**APZ42_015422 (Serine hydroxymethyltransferase), Daphnia magna**

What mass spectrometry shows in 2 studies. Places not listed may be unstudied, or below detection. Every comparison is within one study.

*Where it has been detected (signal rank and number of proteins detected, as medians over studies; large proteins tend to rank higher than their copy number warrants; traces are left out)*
- gut; #330 of 5000 (1 study)
- whole body; #750 of 4400 (1 study)
- whole organism; #900 of 2300 (1 study)